== Human A549 proteins photo-crosslinked to clickable sphingolipids: UV-irradiated (heavy SILAC) versus non-irradiated pull-down ==

A549 cells deficient in sphingosine-1-phosphate lyase were given a photoactivatable, clickable sphingosine, which they convert into ceramides and other sphingolipids. After UV irradiation to cross-link the lipids to neighbouring proteins, the lipids were biotinylated by click chemistry and pulled down on protease-resistant streptavidin beads. Non-irradiated cells treated the same way show what binds the beads without cross-linking.

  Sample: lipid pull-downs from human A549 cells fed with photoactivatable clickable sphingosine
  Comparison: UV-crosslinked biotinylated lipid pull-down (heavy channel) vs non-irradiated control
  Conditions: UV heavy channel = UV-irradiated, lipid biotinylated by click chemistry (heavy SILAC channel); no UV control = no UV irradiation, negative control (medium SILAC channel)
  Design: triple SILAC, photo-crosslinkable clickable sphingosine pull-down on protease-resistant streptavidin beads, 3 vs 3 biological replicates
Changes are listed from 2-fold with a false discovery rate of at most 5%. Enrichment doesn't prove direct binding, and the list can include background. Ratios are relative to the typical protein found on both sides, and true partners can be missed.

Of 107 proteins compared, 24 were enriched.

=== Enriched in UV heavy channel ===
Symbol,Protein name,Fold,Replicates agreeing
SLC7A5,Large neutral amino acids transporter small subunit 1,13x,3/3
ADGRE5,Adhesion G protein-coupled receptor E5,6.9x,2/2
SLC16A3,Monocarboxylate transporter 4,5.9x,2/2
SRPRB,Signal recognition particle receptor subunit beta,5.8x,3/3
CERS2,Ceramide synthase 2,5.6x,2/2
BSG,Basigin,5.3x,3/3
MYADM,Myeloid-associated differentiation marker,5.2x,3/3
ITGA3,Integrin alpha-3,4.9x,2/2
VDAC1,Non-selective voltage-gated ion channel VDAC1,4.6x,3/3
PON2,Serum paraoxonase/arylesterase 2,4x,3/3
SLC35F6,Solute carrier family 35 member F6,3.9x,3/3
VDAC2,Non-selective voltage-gated ion channel VDAC2,3.7x,3/3
ALDH3A2,Aldehyde dehydrogenase family 3 member A2,3.7x,3/3
SLC16A1,Monocarboxylate transporter 1,3.7x,3/3
SLC1A5,Neutral amino acid transporter B(0),3.4x,3/3
PSEN2,Presenilin-2,3.3x,2/2
SLC12A2,Solute carrier family 12 member 2,3.2x,3/3
CD44,CD44 antigen,2.7x,3/3
POR,NADPH--cytochrome P450 reductase,2.7x,3/3
RTN4,Reticulon-4,2.7x,2/2
SLC2A1,"Solute carrier family 2, facilitated glucose transporter member 1",2.5x,3/3
STARD3NL,STARD3 N-terminal-like protein,2.1x,2/2
GPRC5A,Retinoic acid-induced protein 3,2x,3/3
CKAP4,Cytoskeleton-associated protein 4,2x,3/3

Ceramide synthase 2 is among the most strongly enriched proteins, as would be expected for an enzyme that acylates the sphingoid base. Plasma membrane transporters (SLC7A5, SLC16A3, SLC2A1, SLC12A2) and the porins VDAC1 and VDAC2 are also prominent. Cross-linking marks proximity to any of the metabolized sphingolipids, so a rise here does not identify the specific lipid partner.